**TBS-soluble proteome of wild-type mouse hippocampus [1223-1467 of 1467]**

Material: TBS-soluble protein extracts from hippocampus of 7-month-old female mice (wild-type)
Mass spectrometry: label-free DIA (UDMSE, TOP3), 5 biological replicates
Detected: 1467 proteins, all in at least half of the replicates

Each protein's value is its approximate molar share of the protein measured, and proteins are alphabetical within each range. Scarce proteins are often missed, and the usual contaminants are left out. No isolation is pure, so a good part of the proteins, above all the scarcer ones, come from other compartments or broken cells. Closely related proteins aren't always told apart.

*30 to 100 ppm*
Abhd14b
Acadm
Acsf2
Acyp2
Adrm1
Adss1
Akt1
Akt3
Aldob
Anxa2
Anxa3
Araf
Arhgdib
Aspa
Atg3
Atl1
Atp12a
Atp1a4
Atp4a
Atp6v1c2
Baiap2
Bax
Ca1
Cadps2
Calu
Camk1
Camk2d
Camk2g
Card11
Cbx1
Ces1c
Cfap418
Ckm
Clic1
Clip1
Cmbl
Cnbp
Cope
Cpne2
Cpne5
Cpne8
Cul2
Dazap1
Dgkb
Dnal1
Dnm2
Eea1
Efhd1
Eif3h
Eif3l
Eif3m
Eif4a3
Elmo2
Eml2
Epb41l2
Epn3
Erp29
Fahd2a
Fkbp2
Gna12
Gna13
Gnl1
Gnpda2
Gsk3a
Gss
Gstm2
Gstz1
H1-2
Hibadh
Hibch
Hmgcs1
Homer1
Hyou1
Kctd12
Kif5a
Kif5b
Kifbp
Klc4
Krt7
Krt8
Lcp1
Lin7b
Lsamp
Luc7l2
Map2k2
Map6d1
Mapk4
Mapk6
Mapk9
Mdp1
Mettl26
Mpp1
Mpp2
Mtap
Myh11
Mylk
Mylk3
Nipsnap2
Nit1
Nova2
Nphp3
Nudt10
Numbl
Omg
Oxsr1
Padi2
Pak2
Pdcd10
Pdia6
Pex5l
Pgm3
Phactr1
Pitpnb
Plcxd3
Pmm2
Ppm1b
Ppp2r2d
Prkaca
Prkar1a
Prkch
Prkcq
Prpsap1
Prxl2b
Psma8
Rab33b
Rab35
Rab37
Rab39a
Rab39b
Rab43
Rab5b
Rab8a
Rabep1
Rad23a
Rap1gap2
Rgs14
Rheb
Rnmt
Rpl10a
Septin4
Sh3glb1
Smap2
Snd1
Snrpg
Snx5
Sord
Srsf6
Stk24
Strn
Strn3
Syn3
Synm
Thumpd1
Timm13
Tpd52
Tsn
Uba1y
Uba5
Ube2z
Vamp1
Vdac1
Vim
Vta1
Wasf3
Wdr13

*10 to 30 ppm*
Actn2
Afg2a
Aimp2
Akr1b7
Akt2
Aldh1a7
Arl8b
Atp2a1
Bin2
Blk
Cab39l
Ccdc182
Cct6b
Cdk13
Cdk3
Comt
Csnk2a2
D1Pas1
Dek
Diras1
Eftud2
Flt3
Flt4
Fyn
G6pd2
Gapdhs
Gid8
Gnai1
Gnal
Grk3
Gstm3
Hars2
Hck
Hspa12b
Ighg
Katnal2
Kit
Lck
Mak
Mapk12
Mapk13
Mapk15
Mpst
Msra
Nin
Nmt2
Parp1
Pdgfrb
Pip5k1a
Ppp2r2b
Ppp2r2c
Ppp3r2
Ppp4c
Prdx4
Prkcd
Purg
Rab4a
Rab5c
Rala
Rufy2
Sar1a
Sbds
Septin14
Serpina3g
Serpina3m
Sfn
Sptb
Tigd5
Traf7
Zc2hc1a
Znf518a

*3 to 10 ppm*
Cdk6
Cilk1
Cpne9
Eif1a
Fgfr1
Gstm6
Lyn
Pde1c
Rab30